**Srgap2, SLIT-ROBO Rho GTPase-activating protein 2, Mus musculus**

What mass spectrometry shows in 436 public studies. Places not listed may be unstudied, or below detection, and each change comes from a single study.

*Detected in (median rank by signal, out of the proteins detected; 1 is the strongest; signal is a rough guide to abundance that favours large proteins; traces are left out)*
cortical neurons (Mus musculus with West Nile virus) [no. 300 of 4800 (1 study)]
spinal cord neural stem cells [no. 330 of 5400 (1 study)]
cultured hippocampal neurons [no. 560 of 4400 (1 study)]
forebrain [no. 770 of 7600 (1 study)]
glomeruli [no. 960 of 9700 (1 study)]
cortical neurons [no. 700 of 4900 (9 studies, middle half 480 to 1000)]
thalamus [no. 960 of 8800 (1 study)]
B cells [no. 920 of 7500 (1 study)]
primary neurons [no. 1000 of 9200 (1 study)]
Purkinje cells [no. 590 of 2600 (1 study)]
mixed forebrain culture [no. 750 of 3300 (1 study)]
neural stem cells [no. 840 of 4000 (3 studies, 780 to 1400)]
cortical GFP-negative cells [no. 840 of 3900 (2 studies, 260 to 1400)]
hippocampal neurons [no. 1200 of 7300 (2 studies, 1100 to 1300)]
MIN6 cells [no. 1300 of 8300 (1 study)]
microglia [no. 1100 of 6000 (9 studies, middle half 720 to 1300)]
cortico-hippocampal neurons [no. 910 of 3800 (1 study)]
liver endothelial cells [no. 950 of 4100 (1 study)]
embryo head [no. 1300 of 7400 (1 study)]
ML-1 cells [no. 1300 of 7000 (1 study)]
prefrontal cortex [no. 1100 of 5600 (4 studies, 820 to 1200)]
reprogrammed hepatocytes [no. 950 of 3800 (1 study)]
preosteoclasts [no. 1200 of 5600 (1 study)]
bone marrow-derived macrophages [no. 1200 of 5600 (10 studies, middle half 820 to 1400)]
liver sinusoidal endothelial cells [no. 1300 of 6500 (1 study)]
spinal cord stem cell cultures [no. 1100 of 4900 (1 study)]
E0771 cells [no. 1300 of 6000 (1 study)]
B16-F10 cells [no. 1400 of 7400 (1 study)]
embryonic cerebral cortex [no. 1400 of 6200 (2 studies, 1100 to 1600)]
dorsal root ganglion macrophages [no. 740 of 1900 (1 study)]
Th17 cells [no. 1400 of 6000 (1 study)]
neocortex [no. 1300 of 5100 (1 study)]
cortical cultures (Mus musculus with Human alphaherpesvirus 1) [no. 1200 of 4100 (1 study)]
podocytes [no. 1400 of 5500 (2 studies, 1000 to 1700)]
iKras PDAC cells [no. 1300 of 5100 (1 study)]
cerebellum [no. 1100 of 3600 (11 studies, middle half 990 to 1300)]
cortical cultures [no. 1200 of 4200 (1 study)]
gonadal white adipocytes [no. 1700 of 7600 (1 study)]
brain [no. 1400 of 5200 (38 studies, middle half 910 to 1800)]
cultured microglia [no. 1600 of 7000 (1 study)]
bEnd.3 cells [no. 1400 of 5300 (2 studies, 1300 to 1600)]
striatum [no. 1500 of 5700 (7 studies, 1200 to 2500)]
corpus callosum [no. 1500 of 5100 (2 studies, 940 to 2000)]
LLC cells [no. 1600 of 5500 (1 study)]
immortalized bone marrow-derived macrophages [no. 1400 of 4400 (5 studies, 1200 to 3200)]
inhibitory forebrain neurons [no. 1300 of 3800 (1 study)]
Hoxb8-derived macrophages [no. 1600 of 5100 (2 studies, 1100 to 2000)]
MutuDC cells [no. 1700 of 6400 (1 study)]
cerebral cortex [no. 1500 of 4500 (15 studies, middle half 1300 to 1700)]
hippocampal slice culture [no. 930 of 1800 (1 study)]
ventral tegmental area [no. 1300 of 3200 (1 study)]
lung fibroblasts [no. 1900 of 7100 (1 study)]
midbrain [no. 1600 of 5100 (1 study)]
spermatocytes [no. 1900 of 7000 (1 study)]
sciatic nerve [no. 1900 of 6400 (5 studies, 1300 to 2500)]
nucleus accumbens [no. 1700 of 5400 (1 study)]
macrophages [no. 1700 of 5500 (2 studies, 1600 to 1900)]
cortical astrocytes [no. 1900 of 6500 (1 study)]
hippocampus [no. 1600 of 4500 (36 studies, middle half 1200 to 2300)]
spinal cord macrophages [no. 2200 of 8400 (1 study)]
kidney glomerulus [no. 2300 of 8800 (1 study)]
glomerular endothelial cells [no. 1600 of 4000 (1 study)]
Th2 cells [no. 2100 of 7200 (2 studies, 2000 to 2200)]
brain endothelial cells [no. 1600 of 4300 (5 studies, 1200 to 2500)]
N9 microglia [no. 2000 of 6300 (1 study)]
fibroblasts [no. 2300 of 7900 (1 study)]
glomerulus [no. 1800 of 5300 (2 studies, 1700 to 2000)]
J774A.1 cells [no. 2000 of 5900 (1 study)]
peritoneal exudate cells [no. 1800 of 4700 (1 study)]
MH22a cells [no. 2100 of 6300 (1 study)]
lung neutrophils [no. 1700 of 4200 (1 study)]
bone marrow neutrophils [no. 1700 of 3800 (2 studies, 1600 to 1700)]
olfactory bulb [no. 2000 of 5200 (2 studies, 1400 to 2600)]
hypothalamus [no. 2200 of 6200 (6 studies, 1100 to 2900)]
visceral adipose tissue [no. 2600 of 8700 (1 study)]
Hepa 1-6 cells [no. 2500 of 7800 (1 study)]
RAW264.7 cells [no. 2100 of 5300 (3 studies, 1300 to 2100)]
subcutaneous adipose tissue [no. 2700 of 8700 (1 study)]
hepatoma cells [no. 2700 of 8600 (1 study)]
immortalized macrophages [no. 1300 of 1900 (1 study)]
peritoneal macrophages [no. 2400 of 6800 (1 study)]
lymph node T cells [no. 2500 of 7000 (1 study)]
cortex [no. 2200 of 5400 (2 studies, 1800 to 2500)]
BMA3.1A7 cells [no. 2200 of 5500 (1 study)]
diaphragm [no. 2400 of 6100 (1 study)]
neural progenitor cells [no. 2100 of 4600 (2 studies, 930 to 3300)]
anterior presomitic mesoderm [no. 2700 of 7500 (1 study)]
lung tumor [no. 2400 of 5500 (1 study)]
circle of Willis [no. 2000 of 4000 (1 study)]
retina [no. 2600 of 6700 (4 studies, 1800 to 3500)]
spermatogonia [no. 2700 of 7300 (1 study)]
peritoneal mast cells [no. 2200 of 4700 (1 study)]
dentate gyrus [no. 2000 of 3800 (2 studies, 1900 to 2100)]
pericytes [no. 2300 of 5000 (1 study)]
hippocampal CA pyramidal cell layer [no. 2000 of 3800 (1 study)]
posterior presomitic mesoderm [no. 2800 of 7400 (1 study)]
lung [no. 2600 of 6300 (15 studies, middle half 1900 to 3300)]
bone marrow monocytes [no. 2100 of 4100 (1 study)]
IMG microglial cells [no. 2900 of 7700 (2 studies)]
frontal cortex [no. 2400 of 5400 (2 studies, 2400 to 2500)]
spinal cord [no. 1900 of 3300 (3 studies, 1700 to 2300)]
thymus [no. 3000 of 7900 (2 studies, 2200 to 3700)]
blood myeloid cells [no. 2600 of 6000 (1 study)]
C2C12 myotubes [no. 2400 of 5400 (2 studies, 2300 to 2600)]
somites [no. 2900 of 7500 (1 study)]
γδT17 cells [no. 2600 of 6100 (1 study)]
Ba/F3 cells [no. 2400 of 5300 (2 studies, 1900 to 3000)]
B16 cells [no. 2500 of 5600 (1 study)]
heart left ventricle [no. 2400 of 5100 (2 studies, 2300 to 2500)]
cytotoxic T cells [no. 2800 of 6700 (4 studies, 2100 to 3500)]
brainstem [no. 2400 of 5000 (2 studies, 1800 to 3000)]
pancreatic epithelial cells [no. 2500 of 5400 (1 study)]
activated CD4+ T cells [no. 2400 of 4600 (2 studies, 2000 to 2700)]
Pfa1 cells [no. 2200 of 4100 (1 study)]
naive CD4+ T cells [no. 2300 of 4200 (2 studies, 2200 to 2400)]
naive CD8+ T cells [no. 2500 of 4700 (2 studies, 2400 to 2500)]
BV-2 cells [no. 3000 of 7100 (2 studies, 2800 to 3200)]
dorsal root ganglion [no. 3200 of 7900 (3 studies, 2300 to 3800)]
T-cell blasts [no. 2300 of 4100 (1 study)]
synovial fluid cells [no. 2000 of 3100 (1 study)]
round spermatids [no. 2800 of 6100 (2 studies, 2000 to 3600)]
testis [no. 2900 of 6600 (6 studies, 2100 to 4900)]
CLU177 cells [no. 2300 of 4100 (1 study)]
nucleus pulposus [no. 2400 of 4300 (1 study)]
head [no. 2800 of 5800 (1 study)]
induced regulatory T cells [no. 2300 of 3800 (1 study)]
colon [no. 3200 of 7500 (3 studies, 2800 to 5100)]
blood progenitor cells [no. 3400 of 8300 (1 study)]
embryonic fibroblasts [no. 3000 of 6400 (17 studies, middle half 2500 to 3500)]
splenic red pulp macrophages [no. 3000 of 6400 (1 study)]
heart [no. 2600 of 4900 (5 studies, 2200 to 4400)]
femur [no. 3000 of 6200 (1 study)]
NIH-3T3 cells [no. 2900 of 5700 (5 studies, 1700 to 4000)]
AML cells [no. 2900 of 5600 (1 study)]
mIMCD3 cells [no. 2800 of 5400 (1 study)]
CD4+ T cells [no. 3300 of 7100 (6 studies, 2400 to 3700)]
bone marrow inflammatory monocytes [no. 3200 of 6700 (1 study)]
C2C12 cells [no. 3000 of 6100 (2 studies, 2800 to 3300)]
alveolar macrophages [no. 2500 of 4000 (1 study)]
skeletal muscle [no. 3400 of 7500 (2 studies, 3300 to 3500)]
embryonic stem cells [no. 2900 of 5500 (16 studies, middle half 2700 to 3500)]
osteoclasts [no. 2300 of 3400 (1 study)]
AML12 cells [no. 3000 of 5800 (2 studies, 2800 to 3300)]
brown adipose tissue [no. 3000 of 5600 (4 studies, 1700 to 3800)]
pelvis [no. 3200 of 6100 (1 study)]
forebrain excitatory neurons [no. 2800 of 4700 (1 study)]
thoracic aorta [no. 3600 of 7900 (1 study)]
retinal progenitor cells [no. 2800 of 4700 (1 study)]
quadriceps muscle [no. 2600 of 4200 (2 studies, 1900 to 3400)]
liver-recruited macrophages [no. 2800 of 4600 (1 study)]
MII oocytes [no. 3000 of 5200 (2 studies, 2800 to 3100)]
CD8+ T cells [no. 3400 of 6900 (10 studies, middle half 2600 to 4100)]
tenocytes [no. 3300 of 6200 (1 study)]
late 1-cell embryo [no. 3000 of 5200 (2 studies, 2500 to 3500)]
kidney [no. 3300 of 6400 (8 studies, middle half 3100 to 4200)]
liver [no. 3300 of 6200 (26 studies, middle half 2800 to 3900)]
aorta [no. 2900 of 4800 (1 study)]
dentate gyrus granule cell layer [no. 2600 of 3700 (1 study)]
muscle stem cells [no. 3500 of 6900 (1 study)]
forearm bone [no. 3400 of 6400 (1 study)]
T cells [no. 3500 of 6800 (2 studies, 3400 to 3600)]
gastruloids [no. 3000 of 5000 (1 study)]
lung adenocarcinoma cells [no. 3300 of 5500 (1 study)]
embryo [no. 3300 of 5700 (1 study)]
cardiomyocytes [no. 3400 of 5800 (2 studies, 2900 to 3800)]
pluripotent stem cells [no. 3700 of 7000 (1 study)]
NSC-34 cells [no. 3600 of 6300 (1 study)]
LM3 cells [no. 3400 of 5800 (1 study)]
calvarial osteoblasts [no. 3100 of 4800 (1 study)]
bone marrow [no. 3900 of 7600 (2 studies, 3200 to 4700)]
spleen [no. 4000 of 7800 (8 studies, middle half 2800 to 4800)]
right ventricle [no. 3200 of 5100 (1 study)]
left atrium [no. 3400 of 5500 (1 study)]
astrocytes [no. 3600 of 6200 (1 study)]
left ventricle [no. 3200 of 4900 (1 study)]
right atrium [no. 3400 of 5500 (1 study)]
epididymal white adipose tissue [no. 3200 of 4600 (2 studies, 3000 to 3300)]
paw skin [no. 3900 of 6900 (2 studies)]
gonadal adipose tissue [no. 3800 of 6400 (1 study)]
pancreatic cancer cells [no. 4000 of 7100 (1 study)]
skin fibroblasts [no. 3500 of 5400 (1 study)]
MEF cells [no. 3400 of 5100 (1 study)]
neural retina [no. 3800 of 6200 (2 studies, 3400 to 4200)]
pancreas [no. 4200 of 7400 (2 studies, 3900 to 4400)]
subcutaneous white adipose tissue [no. 3800 of 6100 (3 studies, 3400 to 4200)]
mini-oocytes [no. 3900 of 6000 (1 study)]
adipose tissue [no. 4000 of 6500 (1 study)]
CGR8 cells [no. 3900 of 6000 (1 study)]
cardiac outflow tract [no. 4100 of 6200 (1 study)]
activated B cells [no. 4600 of 7800 (2 studies, 4400 to 4900)]
stomach [no. 4600 of 7700 (3 studies, 4100 to 5000)]
colon epithelial cells [no. 4700 of 7700 (1 study)]
mast cells [no. 4400 of 6600 (1 study)]
ovary [no. 5000 of 7900 (1 study)]
large intestine [no. 4900 of 7300 (1 study)]

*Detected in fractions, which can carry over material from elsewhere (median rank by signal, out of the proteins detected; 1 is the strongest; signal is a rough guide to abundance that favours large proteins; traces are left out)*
dermal microvascular endothelial cells, extracellular vesicles [no. 240 of 3300 (1 study)]
cytotoxic T cells, extracellular vesicles [no. 170 of 1500 (1 study)]
T-cell blasts, T-cell immunological synaptosomes [no. 260 of 3300 (1 study)]
cerebral cortex, synaptoneurosomes [no. 610 of 8600 (1 study)]
brain endothelial cells, extracellular vesicles [no. 520 of 4900 (1 study)]
T-cell blasts, exosomes [no. 450 of 3100 (1 study)]
MH-S cells, extracellular vesicles [no. 700 of 4300 (1 study)]
E0771 LM2 cells, plasma membrane [no. 670 of 3300 (1 study)]
cortical neuron neurites, neurites [no. 830 of 4500 (1 study)]
hippocampus, FACS-sorted mossy fiber synaptosomes [no. 660 of 2400 (1 study)]
cortical neuron soma, soma [no. 1200 of 5800 (1 study)]
brain, membranes [no. 1100 of 4600 (1 study)]
cerebral cortex, synaptosomes [no. 1400 of 6400 (2 studies, 800 to 2000)]
hippocampus, synaptosomes [no. 1400 of 6400 (2 studies, 720 to 2200)]
hippocampus, cytosol [no. 1600 of 7800 (1 study)]
cerebral cortex, cytosol [no. 1900 of 8200 (1 study)]
striatum, synaptosomes [no. 2000 of 7800 (1 study)]
lung, nuclear extract [no. 2100 of 7400 (1 study)]

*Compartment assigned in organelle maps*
plasma membrane [E14TG2a cells]
cytoplasm [liver]

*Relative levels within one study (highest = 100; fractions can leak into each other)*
podocytes 100, glomerular endothelial cells 45, mesangial cells 10
brain 100, kidney 37, liver 35
microglia 100, cultured microglia 67, BV-2 cells 25
brain 100, liver 35, kidney 32
brain 100, lung 77, bone marrow 58, spleen 54, down to large intestine 29
dorsal spinal cord 100, sciatic nerve 41, dorsal root ganglion 28, paw skin 18
fractions of 4T1 cells: small extracellular vesicles 100, motile vesicles 20, large extracellular vesicles 18, blebbisomes 11, down to 2800 g pellet 6

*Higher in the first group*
LPS + IL-4 stimulation vs naive — primary B cells from mouse lymph nodes, activated in culture — 3.5-fold (n=3)
anti-CD40 (40 h) vs naive — B cells purified from lymph nodes of adult C57BL/6 mice — 2.8-fold (n=3)
anti-CD40 + IL-4 (40 h) vs naive — B cells purified from lymph nodes of adult C57BL/6 mice — 4-fold (n=3)
anti-IgM (40 h) vs naive — B cells purified from lymph nodes of adult C57BL/6 mice — 2.7-fold (n=3)
anti-IgM + anti-CD40 (40 h) vs naive — B cells purified from lymph nodes of adult C57BL/6 mice — 3.2-fold (n=3); this study has 2 more such comparisons
midostaurin (100 nM, 24 h) vs untreated — subcellular fractions of mouse Ba/F3 cells expressing FLT3-ITD in the juxtamembrane domain — 2.9-fold (n=3)
4 weeks high-fat diet then 4 weeks chow vs 8 weeks regular chow — epididymal visceral white adipose tissue of mice — 4.4-fold (n=5)
ethanol vs untreated, in Bbs4 knockout cells — mouse kidney medullary (KM) cells — quantified only in Bbs4 KO EtOH (n=3)
hepatocyte-specific HyD-LIR-Venus expression (Alb-Cre) vs HyD-LIR flox/flox control without Cre — livers of 5-week-old HyD-LIR flox/flox mice — 2.3-fold
hepatocyte Tsc1 knockout with RagA GTP vs wild type — livers of adult female mice after 24 h fasting — 1.4-fold (n=4)
advanced NASH (fibrotic) vs normal — liver of mice — 1.6-fold (n=8)
hepatocyte-specific Atg7 knockout vs control — cytoplasmic fraction of livers from 3-month-old C57BL/6 mice — 2.4-fold
CpG vs mock — MutuDC dendritic cell line from mouse — 1.8-fold (n=3)
E15.5 vs E14 — neocortex lysate of CD-1 mice — 2-fold (n=3)
valinomycin with oleic acid vs valinomycin alone — mouse NIH-3T3 fibroblasts — 2.1-fold (n=3)
Ube2h conditional knockout (Vav1-Cre) vs wild type — sorted blood reticulocytes of mice — 1.5-fold (n=3)

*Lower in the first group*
methyl beta-cyclodextrin (24 h) vs vehicle — membrane fraction of bone marrow cells from INR leukemic mice cultured ex vivo — 1.5-fold (n=3)
4 weeks vs 1 week of age — brain of C57BL/6J mice — 1.9-fold (n=9)
sorafenib vs DMSO — C2C12 mouse myotubes — 1.5-fold (n=3)
CD3/CD28 activation for 24 h vs non-stimulated, empty vector — primary CD4+ T cells from mice transduced with an empty vector — 1.7-fold (n=4)
CD3/CD28 activation for 48 h vs non-stimulated, empty vector — primary CD4+ T cells from mice transduced with an empty vector — 1.7-fold (n=4)
differentiated enterocyte-like state (Wnt inhibition with IWP-2) vs crypt-like state (Wnt stimulation with CHIR99021) — mini-gut organoids grown from mouse Lgr5+ intestinal stem cells in Matrigel — 2.8-fold (n=3)
differentiated (Wnt inhibition, IWP-2) vs crypt-like (Wnt stimulation, CHIR99021) — mini-gut organoids grown in Matrigel from mouse Lgr5+ intestinal stem cells — 2.9-fold (n=3)
sepsis-associated acute kidney injury vs sepsis without kidney injury, both 24 h after LPS — kidney of adult male C57BL/6 mice — 1.5-fold (n=6)
osmotic stress (sucrose 450 mosm/L, 24 h) vs control medium, both mock transfected — mouse embryonic fibroblast (MEF) cells — 2.1-fold (n=5)
osmotic stress (sucrose 450 mosm/L, 24 h) vs control medium, both Bpgm knockdown — mouse embryonic fibroblast (MEF) cells — 1.7-fold (n=5)
APP NL-G-F knock-in vs wild type, 6 months old — CD11b-positive microglia isolated from cerebrum of mice — 1.6-fold (n=3)
APP NL-G-F knock-in vs wild type, 12 months old — CD11b-positive microglia isolated from cerebrum of mice — 2.4-fold (n=3)

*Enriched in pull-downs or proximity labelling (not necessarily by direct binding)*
PKA phospho-substrate antibody pull-down vs IgG control — anti-PKA phospho-substrate (RRXS/T) pull-downs from wild-type mouse brain — quantified only in PKA substrate IP (n=4)
anti-14-3-3θ pull-down vs rabbit IgG pull-down in Cre control mice — anti-14-3-3θ pull-downs from cortex of 3-month-old mice vs rabbit IgG control pull-downs from cortex of 3-month-old mice — quantified only in Cre control (n=12)
R4 peptide pull-down vs N4 control peptide pull-down — pull-downs with biotinylated peptides from sciatic nerve axoplasm of mice — quantified only in R4 peptide (n=3)

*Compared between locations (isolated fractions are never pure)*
big EVs vs small EVs — Mus musculus 4T1 cells — quantified only in small EVs (n=3)
MoVes vs small EVs — extracellular vesicles from mouse 4T1 breast cancer cells — 4.5-fold lower (n=3)
brain capillary fraction vs whole brain lysate — Mus musculus — 2.5-fold lower (n=4)
cerebellum vs frontal cortex — Mus musculus — 1.7-fold higher (n=8)
dorsal spinal cord vs dorsal root ganglia — Mus musculus — 3.6-fold higher (n=6)
kidney vs brain — Mus musculus — 2.7-fold lower (n=2)
kidney vs brain — Mus musculus — 3.2-fold lower (n=2)
liver vs brain — Mus musculus — 2.8-fold lower (n=2)
liver vs brain — Mus musculus — 2.9-fold lower (n=2)
lung vs liver, ZT7 — Mus musculus nuclear extract — 2.4-fold higher (n=3)
lung vs liver, ZT10 — Mus musculus nuclear extract — 2.2-fold higher (n=3)
mesangial cells vs endothelial cells — Mus musculus — 4.5-fold lower (n=5)
podocytes vs endothelial cells — Mus musculus — 2-fold higher (n=5)
TIS vs parental cell lysate — Mus musculus T-cell blasts — 53-fold higher (n=3)
exosomes vs parental cell lysate — Mus musculus T-cell blasts — 34-fold higher (n=3)
TIS vs parental cell lysate — Mus musculus T-cell blasts — 47-fold higher (n=3)
exosomes vs parental cell lysate — Mus musculus T-cell blasts — 44-fold higher (n=3)

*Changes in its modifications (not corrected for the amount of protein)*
S1013 phosphorylation (Q91Z67): high KCl (56 mM, 5 min) vs low KCl (5.6 mM, 5 min) — cultured hippocampal neurons from mouse embryos (DIV21) — 1.6-fold lower (n=4)
S1053 phosphorylation (Q91Z67): 1 h of epiblast-like cell induction vs untreated — mouse embryonic stem cells (E14TG2a) differentiated towards epiblast-like cells — 3.6-fold higher (n=4)
S1053 phosphorylation (Q91Z67): 4OHT induction of cRAF-ErT2 (2 h) vs non-induced, both with DMSO — Erk1-knockout, Erk2-null mouse embryonic stem cells expressing analogue-sensitive Erk2 Q103A and inducible cRAF-ErT2 — 2.1-fold higher (n=3)
S1053 phosphorylation (Q91Z67): 1-NM-PP1 vs DMSO pretreatment, both with 4OHT induction — Erk1-knockout, Erk2-null mouse embryonic stem cells expressing analogue-sensitive Erk2 Q103A and inducible cRAF-ErT2 — 1.9-fold lower (n=3)
S206 phosphorylation (Q91Z67): JAK2 V617F vs wild-type JAK2, both untreated — mouse Ba/F3 pro-B cells expressing JAK2 — 4.6-fold higher (n=4)
S206 phosphorylation (Q91Z67): EPO vs untreated, wild-type JAK2 — mouse Ba/F3 pro-B cells expressing JAK2 — 4.3-fold higher (n=4)
S206 phosphorylation (Q91Z67): 4OHT induction of cRAF-ErT2 (2 h) vs non-induced, both with DMSO — Erk1-knockout, Erk2-null mouse embryonic stem cells expressing analogue-sensitive Erk2 Q103A and inducible cRAF-ErT2 — 1.5-fold higher (n=3)
S206 phosphorylation (Q91Z67): 1-NM-PP1 vs DMSO pretreatment, both with 4OHT induction — Erk1-knockout, Erk2-null mouse embryonic stem cells expressing analogue-sensitive Erk2 Q103A and inducible cRAF-ErT2 — 1.8-fold lower (n=3)
S427 phosphorylation (Q91Z67): Ybx1 shRNA knockdown vs non-targeting shRNA — mouse Ba/F3 pro-B cells expressing JAK2 V617F — 1.6-fold lower (n=4)
S691 phosphorylation (Q91Z67): JAK2 V617F vs wild-type JAK2, both untreated — mouse Ba/F3 pro-B cells expressing JAK2 — quantified only in V617F untreated (n=4)
S691 phosphorylation (Q91Z67): low dose SKF vs vehicle — striatum of mice — 4.1-fold lower (n=4)
S724 phosphorylation (Q91Z67): TrkC D240A;D242A knock-in vs wild type — cortex of 4-6 week-old mice — 1.6-fold lower (n=4)
S845 phosphorylation (Q91Z67): TrkC D240A;D242A knock-in vs wild type — cortex of 4-6 week-old mice — 1.3-fold higher (n=4)
S930 phosphorylation (Q91Z67): Fgfr2 lacking exon 18 overexpression vs GFP — mouse NMuMG mammary epithelial cells stably expressing the indicated construct — 2.1-fold lower (n=4)
S983 phosphorylation (Q91Z67): 1 h of epiblast-like cell induction vs untreated — mouse embryonic stem cells (E14TG2a) differentiated towards epiblast-like cells — 2.8-fold higher (n=4)
S983 phosphorylation (Q91Z67): 72 h of epiblast-like cell induction vs untreated — mouse embryonic stem cells (E14TG2a) differentiated towards epiblast-like cells — 2.1-fold lower (n=4)
S990 phosphorylation (Q91Z67): ruxolitinib and EPO vs EPO alone, wild-type JAK2 — mouse Ba/F3 pro-B cells expressing JAK2 — 2.9-fold lower (n=4)
S990 phosphorylation (Q91Z67): MEK inhibitor vs DMSO — mouse Ba/F3 pro-B cells expressing JAK2 V617F — 3.2-fold lower (n=4)
S990 phosphorylation (Q91Z67): quizartinib (24 h) vs untreated — mouse Ba/F3 cells expressing FLT3-ITD with the insertion in the juxtamembrane domain — 2.1-fold lower (n=4)
S990 phosphorylation (Q91Z67): 4OHT induction of cRAF-ErT2 (2 h) vs non-induced, both with DMSO — Erk1-knockout, Erk2-null mouse embryonic stem cells expressing analogue-sensitive Erk2 Q103A and inducible cRAF-ErT2 — 1.6-fold higher (n=3)
S994 phosphorylation (Q91Z67): JAK2 V617F vs wild-type JAK2, both untreated — mouse Ba/F3 pro-B cells expressing JAK2 — 3.1-fold higher (n=4)
S994 phosphorylation (Q91Z67): EPO vs untreated, wild-type JAK2 — mouse Ba/F3 pro-B cells expressing JAK2 — 1.5-fold higher (n=4)
S994 phosphorylation (Q91Z67): MEK inhibitor vs DMSO — mouse Ba/F3 pro-B cells expressing JAK2 V617F — 3.2-fold lower (n=4)
S994 phosphorylation (Q91Z67): 1 h of epiblast-like cell induction vs untreated — mouse embryonic stem cells (E14TG2a) differentiated towards epiblast-like cells — 6.6-fold higher (n=4)
S994 phosphorylation (Q91Z67): 72 h of epiblast-like cell induction vs untreated — mouse embryonic stem cells (E14TG2a) differentiated towards epiblast-like cells — 3.8-fold higher (n=4)
S994 phosphorylation (Q91Z67): 4OHT induction of cRAF-ErT2 (2 h) vs non-induced, both with DMSO — Erk1-knockout, Erk2-null mouse embryonic stem cells expressing analogue-sensitive Erk2 Q103A and inducible cRAF-ErT2 — 1.7-fold higher (n=3)
T203 phosphorylation (Q91Z67): pilocarpine-induced status epilepticus vs mock treatment, both 4 h after, diazepam given to both — hippocampus of adult male C57BL/6N mice — 1.3-fold lower (n=4)
T723+S724 phosphorylation (Q91Z67): TrkC D240A;D242A knock-in vs wild type — cortex of 4-6 week-old mice — 1.6-fold lower (n=4)